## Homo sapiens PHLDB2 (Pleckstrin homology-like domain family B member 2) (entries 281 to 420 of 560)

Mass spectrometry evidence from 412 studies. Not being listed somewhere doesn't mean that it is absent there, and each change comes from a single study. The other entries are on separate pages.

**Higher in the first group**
• day 1 vs day 0 of neuronal differentiation — H9 human embryonic stem cells differentiating into induced neurons by NGN2 induction — 1.7x (n=2)
• day 2 vs day 0 of neuronal differentiation — H9 human embryonic stem cells differentiating into induced neurons by NGN2 induction — 1.8x (n=2)
• day 4 vs day 0 of neuronal differentiation — H9 human embryonic stem cells differentiating into induced neurons by NGN2 induction — 1.4x (n=2)
• day 6 vs day 0 of neuronal differentiation — H9 human embryonic stem cells differentiating into induced neurons by NGN2 induction — 1.5x (n=2)
• pro-fibrotic conditions (no bFGF, higher seeding density) vs control (bFGF) — decellularized extracellular matrix deposited by iPSC-derived cardiac fibroblasts — 3.7x (n=3)
• day 60 vs day 5 of maturation, wild type — human iPSC-derived cardiomyocytes — 11x (n=3)
• day 60 vs day 5 of maturation, cTnC D65A mutant — human iPSC-derived cardiomyocytes — 12x (n=3)
• iPSC-derived endothelial cells (day 21) vs undifferentiated iPSCs — human iPSC-derived endothelial cells vs human induced pluripotent stem cells — 3.8x (n=3)
• day 17 of differentiation vs day 0 — human induced pluripotent stem cells differentiated into keratinocytes in culture — 1.5x (n=5)
• passage 0 vs day 17 of differentiation — human induced pluripotent stem cells differentiated into keratinocytes in culture — 2.7x (n=5)
• day 1 vs day 0 of doxycycline-induced NGN3 differentiation — human NGN3-inducible iPSC-derived neurons (NGN3m line) differentiated in culture — 2.7x (n=3)
• day 3 vs day 0 of doxycycline-induced NGN3 differentiation — human NGN3-inducible iPSC-derived neurons (NGN3m line) differentiated in culture — 2.3x (n=3)
• day 9 of differentiation vs day 0 iPSCs — human Ff-I01 iPSCs differentiated into hepatocyte-like cells in 2D culture — 2.2x (n=3)
• day 11 of differentiation vs day 0 iPSCs — human Ff-I01 iPSCs differentiated into hepatocyte-like cells in 2D culture — 2.2x (n=3)
• day 13 of differentiation vs day 0 iPSCs — human Ff-I01 iPSCs differentiated into hepatocyte-like cells in 2D culture — 1.9x (n=3)
• chronic BRAF-inhibitor resistant vs parental, both DMSO-treated — human K029A melanoma cells — 1.8x (n=3)
• differentiation day 1 (24 h) vs proliferating myoblasts (day -1) — immortalized human KM155C25 skeletal muscle satellite cells — 1.5x (n=3)
• differentiation day 2 (48 h) vs proliferating myoblasts (day -1) — immortalized human KM155C25 skeletal muscle satellite cells — 1.8x (n=3)
• differentiation day 3 (72 h) vs proliferating myoblasts (day -1) — immortalized human KM155C25 skeletal muscle satellite cells — 1.6x (n=3)
• differentiation day 4 (96 h) vs proliferating myoblasts (day -1) — immortalized human KM155C25 skeletal muscle satellite cells — 1.4x (n=3)
• TGF-β1 (10 days) vs untreated — human MCF10A cells — 1.4x (n=2)
• compound T (48 h) vs DMSO — human NCI-H660 cells — 1.6x (n=3)
• RMC-7977 (168 h) vs DMSO — human PANC-1 pancreatic cancer cells — 1.6x (n=3)
• 500 nM brequinar (7 days) vs DMSO — human PaTu-8902 pancreatic cancer cells — 1.4x (n=3)
• 5 uM brequinar (7 days) vs DMSO — human PaTu-8902 pancreatic cancer cells — 2.5x (n=3)
• long-term zinc treatment vs untreated — human PC-3 prostate cancer cells — 3.8x (n=3)
• 48 h after enzymatic dissociation vs undissociated monolayer — human induced pluripotent stem cell-derived retinal pigment epithelium monolayers — 1.8x (n=3)
• FT671 vs DMSO, undifferentiated — human SH-SY5Y neuroblastoma cells — 4.4x (n=3)
• 500 nM decitabine vs untreated — human SKOV3-IP1 ovarian cancer cells — 14x (n=3)
• temozolomide for 6 days vs untreated — human U251 glioblastoma cells under continuous temozolomide treatment — 3.9x (n=5)
• temozolomide for 10 days vs untreated — human U251 glioblastoma cells under continuous temozolomide treatment — 4.2x (n=5)
• temozolomide for 13 days vs untreated — human U251 glioblastoma cells under continuous temozolomide treatment — 3.1x (n=5)
• temozolomide for 21 days vs untreated — human U251 glioblastoma cells under continuous temozolomide treatment — 2x (n=5)
• TBXT-inhibiting DARPin D4 vs control DARPin E3_5, both with non-targeting sgRNA — human UM-Chor1 chordoma cells expressing Cas9 — quantified only in TBXT inhibition (n=3)
• reconditioning with whole blood vs decellularized — tissue-engineered human veins — 1.6x (n=15)
• aging vs control — human WI-38 fibroblast cells — 2.1x

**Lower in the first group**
• 22Rv1 prostate cancer cells vs benign RWPE-1 cells, both in MEM — human 22Rv1 prostate cancer cells vs human RWPE-1 benign prostate epithelial cells — 5x (n=3)
• thalidomide-degrader-resistant vs parental — human A1847 ovarian cancer cells — 1.6x (n=4)
• riboflavin-deficient vs 1 µM riboflavin medium, 144 h — human A375 melanoma cells — 1.7x (n=5)
• CR-1-31-B (10 nM, 36 h) vs DMSO — human A375 melanoma cells — 1.6x (n=4)
• DZNep vs vehicle, SARS-CoV-2 infected — human A549-ACE2 cells — 1.7x (n=4)
• adrenocortical tumour vs normal adrenal tissue — adrenal gland tissue from children — 1.8x (n=32)
• adipogenic differentiation (14 days) vs undifferentiated — human bone marrow-derived mesenchymal stromal cells expanded in culture — 5.7x (n=5)
• triple-negative breast tumor vs matched adjacent non-tumor tissue — surgically resected breast tissue from patients with triple-negative breast cancer — 2.1x (n=9)
• cortical organoids (IDMA medium) vs undifferentiated iPSCs — 10-week cortical organoids differentiated from human induced pluripotent stem cells vs human induced pluripotent stem cells (UCLiOO017-A-1 line) — quantified only in iPSC (n=3)
• covalent PIN1 inhibitor CL41 vs DMSO — cultured human cells — 1.5x (n=2)
• covalent PIN1 inhibitor CL71 vs DMSO — cultured human cells — 1.5x (n=2)
• 14 days of differentiation (PBS) vs undifferentiated — human neural stem cells differentiated in culture for 14 days vs human neural stem cells in culture — 2.3x (n=3)
• rosiglitazone vs solvent control — adipocytes differentiated in culture from stromal vascular fraction cells of human subcutaneous adipose tissue — 2.3x (n=7)
• indisulam (24 h) vs DMSO — human HCT116 cells — 1.8x (n=6)
• E326K GCase overexpression vs empty vector — human Flp-In T-REx HEK293 cells inducibly expressing V5-FLAG-tagged GCase or empty vector — 1.4x (n=2)
• cysteine-free medium vs complete medium (24 h) — human HEK293T cells — 1.6x (n=4)
• HCMV infection (72 h) vs mock, in wild-type cells — human HFF-1 foreskin fibroblasts — 1.7x (n=4)
• HCMV infection (48 h) vs mock, in ZAP knockout cells — human HFF-1 foreskin fibroblasts — 1.6x (n=4)
• HCMV infection (72 h) vs mock, in ZAP knockout cells — human HFF-1 foreskin fibroblasts — 2x (n=4)
• RSL3 vs vehicle (DMSO) — human HT-1080 fibrosarcoma cells — 1.4x (n=3)
• PHD2 and GSTP1 double knockout vs control — human HT29 colorectal cancer cells — 1.6x (n=3)
• 10 µM DUBTAC A1 (48 h) vs DMSO — human Huh7 cells — 1.6x (n=3)
• dengue virus 2 infection vs mock, in empty-vector control cells — human Huh7.5 hepatoma cells transduced with lentivirus — 2.1x (n=5)
• replicative senescent vs proliferative — NP-40-insoluble fraction of human IMR90 lung fibroblasts — 1.5x (n=4)
• replicative senescent vs proliferative, both ATP-supplemented — NP-40-insoluble fraction of human IMR90 lung fibroblasts — 1.7x (n=4)
• replicative senescent vs proliferative — total lysate of human IMR90 lung fibroblasts — 1.6x (n=4)
• hydrogen peroxide (2 h, lysed 24 h later) vs untreated — proliferative early-passage human IMR90 lung fibroblasts — 1.5x (n=3)
• replicative senescence vs proliferative cells — human IMR90 lung fibroblasts — 1.8x (n=4)
• replicative senescence vs proliferative — human IMR90 lung fibroblasts — 1.7x (n=4)
• replicative senescence vs proliferative, both treated with 8 uM Bortezomib for 4 h — human IMR90 lung fibroblasts — 1.7x (n=4)
• Ngn2-induced neurons (18 days) vs hiPSCs — human hiPSC-derived Ngn2-induced neurons vs human hiPSCs — 22x (n=2)
• day 10 vs day 0 of neuronal differentiation — H9 human embryonic stem cells differentiating into induced neurons by NGN2 induction — 1.5x (n=2)
• day 12 vs day 0 of neuronal differentiation — H9 human embryonic stem cells differentiating into induced neurons by NGN2 induction — 2.1x (n=2)
• day 7 of neuronal induction vs undifferentiated iPSCs — human iPSC-derived cells carrying doxycycline-inducible NGN2, cultured feeder-free — quantified only in iPSC (n=3)
• day 14 of neuronal induction vs undifferentiated iPSCs — human iPSC-derived cells carrying doxycycline-inducible NGN2, cultured feeder-free — 8.4x (n=3)
• day 7 of neuronal differentiation vs undifferentiated iPSCs — human KOLF2.1J iPSCs differentiated into neurons in culture — 24x (n=5)
• day 10 of neuronal differentiation vs undifferentiated iPSCs — human KOLF2.1J iPSCs differentiated into neurons in culture — 3.8x (n=5)
• day 14 of neuronal differentiation vs undifferentiated iPSCs — human KOLF2.1J iPSCs differentiated into neurons in culture — 3.6x (n=5)
• day 21 of neuronal differentiation vs undifferentiated iPSCs — human KOLF2.1J iPSCs differentiated into neurons in culture — quantified only in day 0 (n=5)
• day 5 vs day 3 of doxycycline-induced NGN3 differentiation — human NGN3-inducible iPSC-derived neurons (NGN3m line) differentiated in culture — 2.4x (n=3)
• hepatocellular carcinoma tumor vs matched adjacent non-tumor tissue — liver tissue of hepatocellular carcinoma patients — 3x (n=8)
• LNCaP prostate cancer cells vs benign RWPE-1 cells, both in MEM — human LNCaP prostate cancer cells vs human RWPE-1 benign prostate epithelial cells — 3.4x (n=3)
• day 10 vs day 1 of differentiation, without IGF1 — primary human myotubes differentiated in culture from skeletal muscle myoblasts in serum-free medium — 1.9x (n=4)
• day 10 vs day 1 of differentiation, with IGF1 — primary human myotubes differentiated in culture from skeletal muscle myoblasts in serum-free medium — 2.9x (n=4)
• PC3 prostate cancer cells vs benign RWPE-1 cells, both in MEM — human PC3 prostate cancer cells vs human RWPE-1 benign prostate epithelial cells — 1.5x (n=3)
• KSFM vs MEM culture medium in RWPE-1 cells — human RWPE-1 benign prostate epithelial cells — 1.8x (n=3)
• 10 µM TBBPA vs DMSO (8 days) — in vitro differentiated human SGBS adipocytes — 1.6x (n=4)
• 10 µM TCBPA vs DMSO (8 days) — in vitro differentiated human SGBS adipocytes — 1.5x (n=4)
• differentiation for 10 days vs undifferentiated, wild type — human SH-SY5Y neuroblastoma cells — 1.9x (n=3)
• CDS2 knockout vs control sgRNA — human SK-MEL-2 melanoma cells — 2x (n=4)
• SW620 vs SW480 cells — human SW620 colorectal adenocarcinoma cells vs human SW480 colorectal adenocarcinoma cells — 2.5x (n=3)
• GPX1 shRNA knockdown vs non-targeting control shRNA — human T-5H-FC#1 myxoid liposarcoma model cells transduced with lentiviral shRNA, grown as adherent monolayer cultures — 1.8x (n=3)

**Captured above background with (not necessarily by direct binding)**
• HA-SARS-CoV NSP6 pull-down vs control pull-down — anti-HA pull-downs from human A549 cells expressing HA-tagged viral proteins — quantified only in SARS NSP6 (n=4)
• EPHB6-BirA*-FLAG pull-down vs YFP-BirA*-FLAG control — streptavidin pull-downs from human Flp-In T-REx HEK293 cells expressing BirA* fusion proteins, treated with tetracycline and biotin — 24x (n=3)
• miniTurbo-CSNK1G1 (30 min biotin) vs miniTurbo-V5 alone (60 min biotin) — streptavidin pull-downs from human HEK293T cells — quantified only in CK1γ1 bait (n=3)
• miniTurbo-CSNK1G3 (30 min biotin) vs miniTurbo-V5 alone (60 min biotin) — streptavidin pull-downs from human HEK293T cells — quantified only in CK1γ3 bait (n=3)
• wild-type TTP-APEX2 pull-down vs GFP-APEX2 control — streptavidin pull-downs of APEX2-labelled proteins from doxycycline-induced human HEK293T cells expressing APEX2 fusion constructs — 2x (n=3)
• TTP zinc-finger mutant-APEX2 pull-down vs GFP-APEX2 control — streptavidin pull-downs of APEX2-labelled proteins from doxycycline-induced human HEK293T cells expressing APEX2 fusion constructs — 2.5x (n=3)
• EPHA2-BirA*-FLAG BioID vs YFP-BirA*-FLAG control — streptavidin pull-downs from human HEK293 T-REx cells expressing BirA*-FLAG fusions, induced with tetracycline and treated with biotin — quantified only in EPHA2 BioID (n=3)
• PRICKLE2 miniTurboID vs miniTurboID alone — streptavidin pull-downs of biotinylated proteins from human HEK293 T-REx cells expressing miniTurboID-V5 — 14x (n=5)
• PRICKLE3 miniTurboID vs miniTurboID alone — streptavidin pull-downs of biotinylated proteins from human HEK293 T-REx cells expressing miniTurboID-V5 — 5.6x (n=5)
• BirA-YAP pull-down vs BirA empty — streptavidin BioID pull-downs from human LX-2 hepatic stellate cells — 2.2x (n=3)
• BirA-TAZ pull-down vs BirA empty — streptavidin BioID pull-downs from human LX-2 hepatic stellate cells — 3.8x (n=3)
• GFP-PRICKLE1 pull-down vs GFP alone — anti-GFP pull-downs from human MDA-MB-231 breast cancer cells stably expressing GFP or GFP-PRICKLE1 — 1500x (n=2)
• TYK2-TurboID vs TurboID-GFP-NES, both with IFN-α2 for 120 min — streptavidin pull-downs of biotinylated proteins from human MRC-5/hTERT lung fibroblasts expressing TurboID fusions — quantified only in TYK2 120 min (n=3)
• miniTurbo-mCherry-p62 proximity labelling vs mCherry-p62 without miniTurbo — streptavidin pull-downs of biotinylated proteins from human RPE1 cells stably expressing mCherry-p62 — 2.1x (n=4)

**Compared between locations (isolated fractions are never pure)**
• late vs early endosomes, infected without amphotericin B — Homo sapiens A549 cells — 1.8x lower (n=3)
• blood outgrowth endothelial cells vs umbilical vein endothelial cells, both untreated — Homo sapiens — 2.3x higher (n=3)
• fibroblasts vs iPSCs — Homo sapiens — 2.2x higher (n=3)
• foreskin fibroblasts vs H9 embryonic stem cells — Homo sapiens — 2.1x higher (n=3)
• foreskin fibroblasts vs HS980 embryonic stem cells — Homo sapiens — 2.1x higher (n=3)
• immortalized HCMEC/D3 cells vs primary HBMVEC — Homo sapiens — 1.5x lower (n=3)
• nuclear fraction vs cytoplasmic fraction — Homo sapiens HEK293F cells — 3.1x higher (n=4)
• HepG2 cells vs PH5CH hepatocytes — Homo sapiens — 2.4x lower (n=3)
• HLE cells vs PH5CH hepatocytes — Homo sapiens — 2.3x lower (n=3)
• HUVECs vs iPSCs — Homo sapiens — 3.5x higher (n=3)
• KURAMOCHI vs OVSAHO cells — Homo sapiens — quantified only in KURAMOCHI (n=6)
• KURAMOCHI vs NIHOVCAR3 cells — Homo sapiens — 3.1x higher (n=6)
• KURAMOCHI vs CAOV3 cells — Homo sapiens — 2.4x higher (n=6)
• nucleus vs whole cell input — human neural stem cells — 2.1x higher (n=4)
• nucleus vs cytosol — human neural stem cells — 2.7x higher (n=4)
• extracellular vesicles vs whole cell lysate — Homo sapiens trophectoderm stem cells — 2.8x higher (n=6)

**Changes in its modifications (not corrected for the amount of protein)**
• S117 phosphorylation (Q86SQ0): 10% serum (10 min) vs untreated — human cardiac myocytes (HCM) in culture — 1.5x lower (n=4)
• S117 phosphorylation (Q86SQ0): 10% serum (10 min) vs untreated — human HepG2 cells — 29x higher (n=4)
• S157 phosphorylation (Q86SQ0): 10% serum (10 min) vs untreated — human cardiac myocytes (HCM) in culture — 1.6x lower (n=4)
• S157 phosphorylation (Q86SQ0): Salmonella infection for 2 h vs 30 min — human HCT116 cells — 1.6x higher (n=3)
• S157 phosphorylation (Q86SQ0): GLP-1 (100 nM) vs buffer with 10 mM glucose — human pancreatic islets from an organ donor — 2.1x lower (n=4)
• S157 phosphorylation (Q86SQ0): 10 µM L41 (72 h) vs untreated — human U251 glioblastoma cells — 2.2x lower (n=4)
• S157 phosphorylation (Q86SQ0): 10 µM ALGERNON (72 h) vs untreated — human U251 glioblastoma cells — 2x lower (n=4)
• S173 phosphorylation (Q86SQ0): 10% serum (10 min) vs untreated — human ML-1 cells — 7.3x lower (n=4)
• S175 phosphorylation (Q86SQ0): 10% serum (10 min) vs untreated — human DLD-1 cells — 33x lower (n=4)
• S175 phosphorylation (Q86SQ0): 10% serum (10 min) vs untreated — human ML-1 cells — 4.9x higher (n=4)
• S200 phosphorylation (Q86SQ0): DYRK1A(WT)-SFB overexpression vs parental — human RPE-1 retinal pigment epithelial cells — 1.7x lower (n=4)
• S203 phosphorylation (Q86SQ0): 10% serum (10 min) vs untreated — human MIA PaCa-2 cells — 390x lower (n=4)
• S204 phosphorylation (Q86SQ0): kinase-dead DYRK1A(K188R)-SFB vs wild-type DYRK1A-SFB overexpression — human RPE-1 retinal pigment epithelial cells — 1.6x lower (n=4)
• S204 phosphorylation (Q86SQ0): 4 days vs 0 min of differentiation — human pluripotent stem cells differentiating into cerebral organoids — 1.7x higher (n=4)
• S204 phosphorylation (Q86SQ0): 8 days vs 0 min of differentiation — human pluripotent stem cells differentiating into cerebral organoids — 1.6x higher (n=4)
• S212 phosphorylation (Q86SQ0): 10% serum (10 min) vs untreated — human BT-474 cells — 2.7x higher (n=4)
• S212 phosphorylation (Q86SQ0): bFGF (50 ng/ml, 5 min) vs PBS, both with Prostetin pretreatment — human D425 medulloblastoma cells — 2x higher (n=3)
• S212 phosphorylation (Q86SQ0): 10% serum (10 min) vs untreated — human DLD-1 cells — 7x higher (n=4)
• S212 phosphorylation (Q86SQ0): 10% serum (10 min) vs untreated — human HaCaT cells — 2.6x higher (n=4)
• S212 phosphorylation (Q86SQ0): monkeypox virus infection (24 h) vs mock — human foreskin fibroblast HFF-1 cells — quantified only in MPXV 24 h (n=5)
• S212 phosphorylation (Q86SQ0): 10% serum (10 min) vs untreated — human ML-1 cells — 1.9x higher (n=4)
• S212 phosphorylation (Q86SQ0): differentiated adipocytes (solvent) vs preadipocytes — differentiated human SGBS adipocytes at day 12 vs human SGBS preadipocytes — 9.4x lower (n=4)